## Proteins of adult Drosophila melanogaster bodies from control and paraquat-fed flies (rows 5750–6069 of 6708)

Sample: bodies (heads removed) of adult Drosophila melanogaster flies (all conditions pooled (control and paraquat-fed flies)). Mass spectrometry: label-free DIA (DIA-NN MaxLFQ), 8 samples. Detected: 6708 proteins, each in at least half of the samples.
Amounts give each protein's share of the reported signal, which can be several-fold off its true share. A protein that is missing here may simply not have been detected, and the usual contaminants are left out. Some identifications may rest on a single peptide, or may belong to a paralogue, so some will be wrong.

Cad87A (Cadherin-87A) [Q9VGG5]: 4.3 ppm; anon-WO0140519.187 (GH03493p) [Q8INW8]: 4.3 ppm; CenB1A (Centaurin beta 1A) [Q9VCQ6]: 4.3 ppm; Dmel\CG3163 (LD24355p) [Q9W1C8]: 4.3 ppm; mib1 (E3 ubiquitin-protein ligase mind-bomb) [Q9VUX2]: 4.3 ppm; Dmel\CG32371 (MIP05284p) [Q8IQA0]: 4.3 ppm; CG15723 (MIP32831p1) [Q9VYJ3]: 4.3 ppm; Rnf11 (GEO07743p1) [Q8SX35]: 4.3 ppm; Dmel\CG34454 (Kazal-like domain-containing protein) [A8JNG6]: 4.3 ppm; CG30279 (GH11358p) [Q9W280]: 4.3 ppm; Dmel\CG10874 (Uncharacterized protein, isoform D) [M9PB06]: 4.3 ppm; Dmel\CG8892 (UBX domain-containing protein 7) [Q7K4I5]: 4.3 ppm; Dmel\CG32706 (Activator of basal transcription 1) [Q8IRM9]: 4.3 ppm; ms(3)76Cc (Male sterile (3) 76Cc) [Q9VW23]: 4.3 ppm.
RhoGAP102A (Rho GTPase activating protein at 102A, isoform D) [H9XVN1]: 4.2 ppm; C1GalTA (Glycoprotein-N-acetylgalactosamine 3-beta-galactosyltransferase 1) [Q7K237]: 4.2 ppm; TfIIEbeta (Transcription initiation factor IIE subunit beta) [O96881]: 4.2 ppm; CAH16 (Carbonic anhydrase) [A0A0B4LHX0]: 4.2 ppm; ldbr (Lariat debranching enzyme) [Q9VSD7]: 4.2 ppm; Diap2 (Death-associated inhibitor of apoptosis 2) [Q24307]: 4.2 ppm; Dmel\CG6614 (GH18077p) [Q9VKG0]: 4.2 ppm; Vti1a (LD27967p) [Q9W0N6]: 4.2 ppm; GstD8 (Glutathione S transferase D8) [Q9VG92]: 4.2 ppm; Slu7 (Pre-mRNA-splicing factor Slu7) [Q9VAQ7]: 4.2 ppm; Hayan (Serine protease Hayan) [A8JUP7]: 4.2 ppm; Dmel\CG15337 (IP12209p) [Q9W3I7]: 4.2 ppm; Dmel\CG10338 (FI20169p1) [Q9VJ63]: 4.2 ppm; Dmel\CG9701 (Cytosolic beta-glucosidase) [Q9VV98]: 4.2 ppm.
BcDNA:AT04449 (AT04449p) [Q8T4I5]: 4.2 ppm; Alg9 (Alpha-1,2-mannosyltransferase Alg9) [Q9VBV8]: 4.2 ppm; Dmel\CG5116 (FI04601p) [Q9VBQ7]: 4.2 ppm; Gld2 (Poly(A) RNA polymerase gld-2 homolog A) [Q9VD44]: 4.2 ppm; Dmel\CG9300 (Nucleolar protein 11) [Q9VW10]: 4.2 ppm; MED25 (Mediator of RNA polymerase II transcription subunit 25) [Q9VDR1]: 4.2 ppm; l(2)10685 (NOL1/NOP2/Sun domain family member 4) [Q9VPX3]: 4.1 ppm; Sema1a (Semaphorin-1A) [Q24322]: 4.1 ppm; Dmel\CG12795 (LD41381p) [Q9VQQ7]: 4.1 ppm; Mlf (Myeloid leukemia factor) [Q9NKV0]: 4.1 ppm; Ppt2 (Lysosomal thioesterase PPT2 homolog) [Q9VKH6]: 4.1 ppm; SCAP (Sterol regulatory element-binding protein cleavage-activating protein) [A1Z6J2]: 4.1 ppm; Dmel\CG17272 (Myosin-2 essential light chain) [Q9VDI3]: 4.1 ppm; EG:8D8.4 (EG:8D8.4 protein) [O46307]: 4.1 ppm.
TH1 (Negative elongation factor D) [Q24134]: 4.1 ppm; LpR1 (Lipophorin receptor 1, isoform K) [A8JRD0]: 4.1 ppm; anon-WO02059370.11 (MIP16853p) [Q8IRL2]: 4.1 ppm; CdGAPr (GTPase-activating protein CdGAPr) [Q9VIS1]: 4.1 ppm; Syf2 (Pre-mRNA-splicing factor Syf2) [Q9V5Q4]: 4.1 ppm; htl (Fibroblast growth factor receptor homolog 1) [Q07407]: 4.1 ppm; Rassf (LD40758p) [Q9VCQ7]: 4.1 ppm; Dmel\CG32061 (IP08601p) [Q9VT96]: 4.1 ppm; Dmel\CG7794 (AT04270p) [Q9VED6]: 4.1 ppm; Dmel\CG13917 (GH15728p) [Q9W0D3]: 4.1 ppm; BcDNA:RE12890 (RE12890p) [Q8MZ22]: 4.1 ppm; Plp (Pericentrin-like protein, isoform F) [Q400N2]: 4.1 ppm; NEST:bs33f03 (GPN-loop GTPase 3) [Q9VI70]: 4.1 ppm; brun (Protein brunelleschi) [Q9VIL0]: 4.1 ppm.
Tsc1 (LD23779p) [Q9VCC9]: 4.1 ppm; cg7879 (FI22004p1) [Q9W0D6]: 4.1 ppm; CG7065 (Uncharacterized protein CG7065) [Q7YZA2]: 4.1 ppm; klg (Klingon) [Q9VCT4]: 4.1 ppm; BcDNA:AT27976 (AT27976p) [Q9VJK3]: 4.1 ppm; THADA (tRNA (32-2'-O)-methyltransferase regulator THADA) [Q9VWB9]: 4.1 ppm; Rga (Regulator of gene activity) [Q94547]: 4.1 ppm; Smn (Survival motor neuron protein) [Q9VV74]: 4.1 ppm; Dmel\CG11964 (LD41978p) [Q9VHJ7]: 4.1 ppm; Dmel\CG7856 (Uncharacterized protein) [A1Z6J6]: 4.1 ppm; Nep1 (Neprilysin-1) [Q9W436]: 4.1 ppm; ZAP3 (ZAP3, isoform E) [M9NGY4]: 4.1 ppm; epsilonTry (Trypsin epsilon) [P35005]: 4.1 ppm; CadN (Neural-cadherin) [O15943]: 4.1 ppm.
Dmel\CG12560 (IP09231p) [Q9VLU3]: 4.1 ppm; Dmel\CG13245 (GH06096p) [Q9VJM5]: 4.1 ppm; Dmel\CG9117 (Metallo-beta-lactamase domain-containing protein 1) [Q9VMI8]: 4 ppm; Dmel\CG3092 (GH07743p) [Q9W1T3]: 4 ppm; CG32669 (Putative sodium-dependent multivitamin transporter) [P83740]: 4 ppm; FMRFa (FMRFamide-related peptides) [P10552]: 4 ppm; cg4266 (Insulator su(Hw) mRNA adaptor, isoform B) [A8DYK5]: 4 ppm; Dmel\CG10750 (CG10750 protein) [Q9VIY1]: 4 ppm; rdgA (Eye-specific diacylglycerol kinase) [Q09103]: 4 ppm; Vps11 (Vacuolar protein sorting-associated protein 11 homolog) [Q8SX81]: 4 ppm; htk (Hat-trick, isoform D) [Q9VWP5]: 4 ppm; Scm (Polycomb protein Scm) [Q9VHA0]: 4 ppm; Dmel\CG1806 (LP03706p) [Q9VYR3]: 4 ppm; Mad (Protein mothers against dpp) [P42003]: 4 ppm.
Usp32 (Ubiquitin carboxyl-terminal hydrolase 32) [M9PD06]: 4 ppm; Dmel\CG8485 (SNF-related serine/threonine-protein kinase) [Q0E981]: 4 ppm; Sr-CI (SR-CI) [Q9V3H7]: 4 ppm; Nf1 (Neurofibromin 1, isoform B) [Q9VBJ2]: 4 ppm; CG12604 (Uncharacterized protein, isoform D) [Q9VZN0]: 4 ppm; rictor (FI03615p) [Q9VWJ6]: 4 ppm; ProtB (GH11850p) [Q9VJR1]: 4 ppm; TBPH (TAR DNA-binding protein 43) [Q8SXP8]: 4 ppm; NEST:bs36b12 (SCP domain-containing protein) [Q8INR8]: 4 ppm; Rab3-GEF (MAP kinase-activating death domain protein) [Q9VXY2]: 4 ppm; Dmel\CG2701 (EG:95B7.9 protein) [O76912]: 4 ppm; Dmel\CG32640 (J domain-containing protein) [Q8I079]: 4 ppm; Dmel\CG4734 (CUB domain-containing protein) [A1Z9B8]: 4 ppm; Pino (Protein pinocchio) [Q9VPW8]: 4 ppm.
Dmel\CG11586 (LD44732p) [Q9VZF0]: 4 ppm; NEST:bs16a07 (MIP05134p) [Q8ING2]: 4 ppm; Fen1 (Flap endonuclease 1) [Q7K7A9]: 4 ppm; myo (LD29161p) [Q9V4F4]: 4 ppm; Dmel\CG13794 (IP11961p) [Q9VLY4]: 4 ppm; Mgrn1 (RING-type E3 ubiquitin transferase) [Q9VY98]: 4 ppm; Dmel\CG34295 (Peptidase S1 domain-containing protein) [A8JRF1]: 4 ppm; RhoGAP18B (Rho GTPase activating protein at 18B, isoform C) [Q9VWL7]: 4 ppm; FBgn0058460 (Uncharacterized protein, isoform G) [A0A021WW64]: 4 ppm; crn (Protein crooked neck) [P17886]: 4 ppm; BcDNA:RE07994 (Nucleolar protein 16) [Q9V9U9]: 4 ppm; Dmel\CG31823 (Carboxypeptidase) [Q8IP31]: 4 ppm; Dmel\CG10339 (COesterase domain-containing protein) [Q9W1B3]: 4 ppm; Rpp30 (GH06023p) [Q9VPM0]: 4 ppm.
sra (Protein sarah) [Q9XZL8]: 4 ppm; frc (UDP-sugar transporter UST74c) [Q95YI5]: 4 ppm; Dmel\CG8065 (Uncharacterized protein, isoform B) [Q9VT87]: 4 ppm; Rubicon (Rubicon, isoform A) [Q9W3C9]: 4 ppm; CG14091 (Uncharacterized protein, isoform E) [R9PY60]: 3.9 ppm; Parg (Poly(ADP-ribose) glycohydrolase) [O46043]: 3.9 ppm; Dmel\CG2247 (LD23158p) [Q9VYW5]: 3.9 ppm; MCPH1 (Microcephalin, isoform D) [E1JH39]: 3.9 ppm; Gagr (GH08429p) [Q9VV55]: 3.9 ppm; mdcds_4396 (Uncharacterized protein, isoform D) [Q9VQ53]: 3.9 ppm; stau (Maternal effect protein staufen) [P25159]: 3.9 ppm; sPLA2 (Phosphatidylcholine 2-acylhydrolase) [Q6XPX3]: 3.9 ppm; Wsck (Putative inactive tyrosine-protein kinase Wsck) [P83097]: 3.9 ppm; RpL37-2 (Large ribosomal subunit protein L37-2) [Q9W1U6]: 3.9 ppm.
BNIP3 (BNIP3, isoform A) [Q9VPD6]: 3.9 ppm; Dmel\CG31493 (IP08087p) [Q8INT0]: 3.9 ppm; mre11 (Double-strand break repair protein) [Q9XYZ4]: 3.9 ppm; SA1 (LD34181p) [Q9VM62]: 3.9 ppm; unk (RING finger protein unkempt) [Q86B79]: 3.9 ppm; BcDNA:AT08275 (5'-Nucleotidase C-terminal domain-containing protein) [A1ZAU0]: 3.9 ppm; Dmel\CG4467 (Uncharacterized protein, isoform B) [Q0KI25]: 3.9 ppm; Reg-5 (Rhythmically expressed gene 5 protein) [Q94913]: 3.9 ppm; Evi5 (Ecotropic viral integration site 5 ortholog) [Q9VYY9]: 3.9 ppm; Dp (Transcription factor Dp) [Q24318]: 3.9 ppm; CheA87a (Chemosensory protein A 87a) [Q9VFW3]: 3.9 ppm; Dmel\CG2931 (RNA-binding motif protein 42) [Q9VND7]: 3.9 ppm; NEST:bs08h12 (Uncharacterized protein) [Q8IPV8]: 3.9 ppm; Tim9b (Mitochondrial import inner membrane translocase subunit Tim10B) [Q9Y0V3]: 3.9 ppm.
Dmel\CG13293 (Uncharacterized protein, isoform D) [M9PER3]: 3.8 ppm; Prp4k (PRP4 pre-mRNA-processing factor 4 homolog) [X2JAG8]: 3.8 ppm; vtd (FI11703p) [O96689]: 3.8 ppm; DCTN3-p24 (CG9893 protein) [Q9W1V8]: 3.8 ppm; Ufsp1 (Probable Ufm1-specific protease 1) [Q4V6M7]: 3.8 ppm; CG14230 (Probable RNA-binding protein CG14230) [Q9VWD4]: 3.8 ppm; Mnn1 (Menin) [Q9VM47]: 3.8 ppm; Spred (Sprouty-related protein with EVH-1 domain, isoform C) [A0A0B4KG11]: 3.8 ppm; Taf1 (Transcription initiation factor TFIID subunit 1) [P51123]: 3.8 ppm; DUBAI (Deubiquitinating apoptotic inhibitor, isoform A) [Q7JQI1]: 3.8 ppm; Dmel\CG14488 (IP20259p) [A1ZAZ6]: 3.8 ppm; Ac3 (Adenylate cyclase type 3) [Q9V9R3]: 3.8 ppm; Dmel\CG15279 (Transporter) [Q9VJR4]: 3.8 ppm; Dmel\CG2972 (RNA-binding protein NOB1) [Q9W2Y4]: 3.8 ppm.
rad50 (DNA repair protein RAD50) [Q9W252]: 3.8 ppm; Dmel\CG11369 (IP21505p) [Q9I7W4]: 3.8 ppm; Mettl3 (N(6)-adenosine-methyltransferase MT-A70-like protein) [Q9VCE6]: 3.8 ppm; Dmel\CG5196 (Palmitoyltransferase) [Q9VG80]: 3.8 ppm; Fic (Protein adenylyltransferase Fic) [Q8SWV6]: 3.8 ppm; Dmel\CG10799 (IP16508p) [A1Z9B5]: 3.8 ppm; Nab2 (Zinc finger CCCH domain-containing protein 14) [Q9V3H9]: 3.7 ppm; FBpp0074674 (FI21813p1) [Q9VW70]: 3.7 ppm; Dmel\CG8249 (FI02132p) [A1ZA52]: 3.7 ppm; mei-P26 (Meiotic P26, isoform F) [A0A4D6K5H4]: 3.7 ppm; Dmel\CG14645 (TA01180p) [Q9VN06]: 3.7 ppm; Dmel\CG2260 (LD41718p) [Q9W3K3]: 3.7 ppm; Dmel\CG8564 (Uncharacterized protein, isoform C) [M9PEV1]: 3.7 ppm; Ibf2 (Insulator binding factor 2) [Q9VHG6]: 3.7 ppm.
Dmel\CG30429 (MORN repeat-containing protein 3) [Q8MLN3]: 3.7 ppm; Nprl3 (GATOR complex protein NPRL3) [Q9VUB4]: 3.7 ppm; Dmel\CG11319 (Venom dipeptidyl peptidase 4) [X2J9P4]: 3.7 ppm; Dmel\CG12531 (Uncharacterized protein, isoform A) [Q9VWD3]: 3.7 ppm; BcDNA:AT04844 (FI19307p1) [Q7KT15]: 3.7 ppm; Dmel\CG4611 (RE45108p) [Q9VRJ7]: 3.7 ppm; CG4364 (Pescadillo homolog) [Q9VL96]: 3.7 ppm; Grip91 (Gamma-tubulin complex component 3) [Q9XYP8]: 3.7 ppm; BcDNA:LD21969 (AT31036p) [B9A0M7]: 3.7 ppm; Nup153 (Nuclear pore complex protein Nup153) [Q9VXE6]: 3.7 ppm; Dmel\CG11523 (GEO05133p1) [Q9VNV2]: 3.7 ppm; PIG-M (GPI mannosyltransferase 1) [Q9W2E4]: 3.7 ppm; Sfmbt (Polycomb protein Sfmbt) [Q9VK33]: 3.7 ppm; bru2 (Bruno 2, isoform E) [Q0E8R3]: 3.7 ppm.
Dmel\CG13390 (Mitochondrial ribosome-associated GTPase 2) [Q9VLN0]: 3.7 ppm; Dmel\CG17580 (AT18054p) [Q7JW78]: 3.7 ppm; Octbeta2R (Octopamine receptor beta-2R) [Q4LBB9]: 3.7 ppm; Rbbp5 (Retinoblastoma-binding protein 5 homolog) [Q9VPH8]: 3.7 ppm; cmtr2 (Cap-specific mRNA (nucleoside-2'-O-)-methyltransferase 2) [Q9UAS6]: 3.6 ppm; Ada (Adenosine deaminase-like protein) [Q9VHH7]: 3.6 ppm; CG6152 (NAD(+) kinase) [A1Z9F4]: 3.6 ppm; BG:DS03023.2 (Sugar phosphate phosphatase) [Q9V3Z7]: 3.6 ppm; SLC22A (RE69557p) [Q9VNX2]: 3.6 ppm; toc (Toucan, isoform A) [Q9VQM0]: 3.6 ppm; Dmel\CG30195 (GEO07239p1) [Q9W226]: 3.6 ppm; Hsf (Heat shock factor protein) [P22813]: 3.6 ppm; Prp38 (Pre-mRNA-splicing factor 38) [Q7JVL3]: 3.6 ppm; Dmel\CG14736 (Uncharacterized protein, isoform E) [Q9VGD7]: 3.6 ppm.
Frl (Formin-like protein) [Q9VUC6]: 3.6 ppm; PlexB (Plexin-B) [Q9V4A7]: 3.6 ppm; CG15158 (AT22559p) [Q8T415]: 3.6 ppm; baz (Bazooka, isoform B) [Q0KHR3]: 3.6 ppm; Dmel\CG32440 (GEO10847p1) [Q8IPT5]: 3.6 ppm; Dmel\CG16989 (HEAT repeat-containing protein 6) [Q9W5D3]: 3.6 ppm; Dmel\CG17199 (Uncharacterized protein) [Q9VDP6]: 3.6 ppm; Mettl2 (tRNA N(3)-methylcytidine methyltransferase Mettl2) [Q86BS6]: 3.6 ppm; nonC (Serine/threonine-protein kinase Smg1) [Q70PP2]: 3.6 ppm; CG11945 (Shootin-1) [Q9VCH2]: 3.6 ppm; IntS6 (Integrator complex subunit 6) [Q9W485]: 3.6 ppm; Mpp6 (GEO07784p1) [Q95PE4]: 3.6 ppm; Mondo (LD38259p) [Q9VID4]: 3.6 ppm; Prosbeta4R2 (Probable proteasome subunit beta type-2) [Q9VQE5]: 3.6 ppm.
Dmel\CG8197 (MIP21552p) [A1Z7N0]: 3.6 ppm; CycY (Cyclin Y, isoform A) [Q9VKF0]: 3.6 ppm; NEST:bs34d09 (Uncharacterized protein) [Q8IQJ8]: 3.6 ppm; Fak (Focal adhesion kinase, isoform D) [B7YZL9]: 3.6 ppm; schuy (Schumacher-levy) [Q9VW64]: 3.6 ppm; Dmel\CG4198 (GH12014p) [Q9W4D4]: 3.6 ppm; CG10055 (Protein SHQ1 homolog) [Q9VI74]: 3.6 ppm; CycK (Cyclin K, isoform A) [Q961D1]: 3.6 ppm; fwd (Four wheel drive, isoform E) [A0A4D6K881]: 3.6 ppm; Dmel\CG7518 (Uncharacterized protein, isoform H) [Q9VG05]: 3.6 ppm; dy (Dusky) [Q9VYU7]: 3.6 ppm; Dmel\CG11279 (GEO07182p1) [Q9VU46]: 3.6 ppm; d4 (D4, isoform A) [Q7K3G5]: 3.6 ppm; CT26106 (Uncharacterized protein, isoform B) [A8JUX3]: 3.6 ppm.
Dmel\CG15580 (FI16513p1) [Q9VNK8]: 3.5 ppm; Plod (Procollagen-lysine,2-oxoglutarate 5-dioxygenase) [Q9VTH0]: 3.5 ppm; holn1 (CD2 antigen cytoplasmic tail-binding protein 2 homolog) [Q9VKV5]: 3.5 ppm; Dmel\CG9014 (E3 ubiquitin-protein ligase NRDP1) [Q9VJW5]: 3.5 ppm; Tlk (Tousled-like kinase, isoform G) [B7Z126]: 3.5 ppm; CG1657 (Receptor-mediated endocytosis protein 6 homolog) [Q9VZ08]: 3.5 ppm; Etl1 (SWI/SNF-related matrix-associated actin-dependent regulator of chromatin subfamily A containing DEAD/H box 1 homolog) [Q9VL72]: 3.5 ppm; Hnf4 (Transcription factor HNF-4 homolog) [P49866]: 3.5 ppm; Zif (LD25151p) [Q9VI24]: 3.5 ppm; TfIIEalpha (Transcription initiation factor IIE subunit alpha) [O96880]: 3.5 ppm; Dmel\CG15533 (Sphingomyelin phosphodiesterase) [Q9VA78]: 3.5 ppm; CG1846 (Phosphatidylinositol-3,4-bisphosphate 4-phosphatase) [Q9VY47]: 3.5 ppm; Vlet (COMM domain-containing protein 10 homolog Vlet) [Q9VYV9]: 3.5 ppm; Dmel\CG15764 (FI21917p1) [Q9W465]: 3.5 ppm.
Spn88Eb (CG6687 protein) [Q9VFC1]: 3.5 ppm; mst (Protein misato) [O01939]: 3.5 ppm; ana3 (Protein rotatin homolog) [A1Z8X3]: 3.5 ppm; CG40498-RF (FI20903p1) [A8Y4V5]: 3.5 ppm; yellow-d2 (RH49821p) [Q9W1R0]: 3.5 ppm; Dmel\CG43736 (Uncharacterized protein, isoform I) [M9PGK3]: 3.5 ppm; Dmel\CG8569 (LD16826p) [Q7K264]: 3.5 ppm; Dmel\CG16700 (FI17861p1) [Q9VX84]: 3.5 ppm; hob (Protein hobbit) [Q9VZS7]: 3.5 ppm; CG13382 (Procollagen-proline 4-dioxygenase) [Q8IQS7]: 3.5 ppm; Dmel\CG13667 (NADPH-dependent diflavin oxidoreductase 1) [Q9VSJ5]: 3.5 ppm; CG6659 (C-mannosyltransferase dpy-19 homolog) [Q9VWR8]: 3.5 ppm; Obp83g (GEO07581p1) [Q8MZ07]: 3.4 ppm; Dmel\CG3894 (Neuralized-like protein 2) [Q9W112]: 3.4 ppm.
Cdc23 (Cell division cycle 23, isoform A) [Q9I7L8]: 3.4 ppm; ais (Probable ATP-dependent RNA helicase DDX52) [Q9VVK8]: 3.4 ppm; Dmel\CG8064 (GH01043p) [Q9VE98]: 3.4 ppm; Dmel\CG15412 (Uncharacterized protein, isoform C) [M9PED9]: 3.4 ppm; TTLL6B (AT11276p) [Q9VB58]: 3.4 ppm; Dmel\CG17249 (LD14179p) [Q9W0B6]: 3.4 ppm; Trm7-32 (tRNA (cytidine(32)-2'-O)-methyltransferase) [Q9VEP1]: 3.4 ppm; Atu (Another transcription unit protein) [Q94546]: 3.4 ppm; Taf7 (Transcription initiation factor TFIID subunit 7) [Q9VHY5]: 3.4 ppm; Trpm (Transient receptor potential cation channel trpm) [A8DYE2]: 3.4 ppm; S2P (Endopeptidase S2P) [Q7JZ56]: 3.4 ppm; resilin (Pro-resilin) [Q9V7U0]: 3.4 ppm; LD30049 (LD30049p) [Q9W047]: 3.4 ppm; Stard7 (LD05321p) [Q9VJZ2]: 3.4 ppm.
FoxK (Forkhead box K, isoform N) [M9PF47]: 3.4 ppm; Dmel\CG4995 (GH13054p) [Q9VKZ5]: 3.4 ppm; Dmel\CG5376 (Uncharacterized protein) [Q9VCZ7]: 3.4 ppm; mbm (Protein mushroom body miniature) [Q9VPM5]: 3.4 ppm; Dmel\CG9986 (LD27564p) [Q9VAU6]: 3.4 ppm; Lk (Leucokinin) [P81829]: 3.4 ppm; anon-WO0118547.111 (Uncharacterized protein, isoform C) [Q9VVM0]: 3.4 ppm; HDAC4 (Histone deacetylase) [M9PHQ2]: 3.4 ppm; Impbeta11 (Importin beta11) [Q7K0Q2]: 3.4 ppm; Chd1 (Chromodomain-helicase-DNA-binding protein 1) [Q7KU24]: 3.4 ppm; MBD-like (Methyl-CpG binding domain protein-like, isoform C) [A0A0B4KGZ0]: 3.4 ppm; P5CDh2 (Delta-1-Pyrroline-5-carboxylate dehydrogenase 2, isoform A) [Q8T0Q8]: 3.4 ppm; fz2 (Frizzled-2) [Q9VVX3]: 3.4 ppm; Buffy (AT16536p) [Q8T8Y5]: 3.4 ppm.
CG18490 (Uncharacterized protein, isoform K) [X2JGK1]: 3.4 ppm; Syt4 (FI18813p1) [Q9U6P7]: 3.3 ppm; east (EG:133E12.4 protein) [O46048]: 3.3 ppm; Dmel\CG8001 (Uncharacterized protein, isoform A) [Q9W091]: 3.3 ppm; CG15675 (IP15503p1) [B7YZN1]: 3.3 ppm; Wdr20 (WD repeat-containing protein 20 homolog) [Q9VBC4]: 3.3 ppm; Bre1 (E3 ubiquitin-protein ligase Bre1) [Q9VRP9]: 3.3 ppm; Syt7 (Synaptotagmin 7, isoform A) [Q9V4C4]: 3.3 ppm; Cdk9 (Cyclin-dependent kinase 9) [O17432]: 3.3 ppm; PNUTS (Phosphatase 1 nuclear targeting subunit, isoform D) [Q7KU01]: 3.3 ppm; ZnT77C (FI23527p1) [Q9VPE3]: 3.3 ppm; eater (Eater) [Q9VB78]: 3.3 ppm; Pgant3 (Polypeptide N-acetylgalactosaminyltransferase 3) [Q9Y117]: 3.3 ppm; Dmel\CG34188 (HDC06561) [Q6IGD9]: 3.3 ppm.
Cpr66D (Cuticular protein 66D) [Q9VSN3]: 3.3 ppm; IntS2 (Integrator complex subunit 2) [Q9VX31]: 3.3 ppm; EG:39E1.2 (EG:39E1.2 protein) [O46079]: 3.3 ppm; GH20028p (NFX1-type zinc finger-containing protein 1) [Q9VCB7]: 3.3 ppm; Tsf3 (Transferrin) [A1ZAC0]: 3.3 ppm; Crtc (CREB-regulated transcription coactivator, isoform B) [M9PFU2]: 3.3 ppm; Dmel\CG8726 (PX domain-containing protein kinase-like protein) [A1Z782]: 3.3 ppm; bys (Bystin) [P51406]: 3.3 ppm; pigs (GAS2-like protein pickled eggs) [Q9W3Y4]: 3.3 ppm; BcDNA:HL08157 (GEO04547p1) [Q9W3A0]: 3.3 ppm; Dmel\CG6012 (MIP25013p) [Q9VJG8]: 3.3 ppm; Dmel\CG2577 (non-specific serine/threonine protein kinase) [Q9VYN5]: 3.3 ppm; l(3)05822 (LD44138p) [Q9VE96]: 3.3 ppm; Noc2 (Nucleolar complex protein 2) [Q9VIF0]: 3.3 ppm.
IKKepsilon (FI05319p) [Q9V3Y8]: 3.3 ppm; anon-WO0140519.54 (GH11218p) [Q9VMP0]: 3.3 ppm; Clamp (Transcription factor Clamp) [Q9V9N4]: 3.3 ppm; Cyp9f3 (Cytochrome P450 9f3) [A0A2U8U1P3]: 3.3 ppm; axed (Axundead, isoform F) [A0A4D6K4X9]: 3.3 ppm; CG15774 (FI04818p) [Q9W490]: 3.3 ppm; wcd (U3 small nucleolar RNA-associated protein 18 homolog) [Q9V7P1]: 3.3 ppm; c-SPH166 (GH08193p) [Q9VJZ8]: 3.2 ppm; anon-WO0172774.58 (LD47970p) [Q9VTZ7]: 3.2 ppm; Nost (Nostrin, isoform H) [X2JAX8]: 3.2 ppm; Dmel\CG17999 (GH16244p) [Q9W2R2]: 3.2 ppm; Dmel\CG3906 (GH08205p) [Q9W1N9]: 3.2 ppm.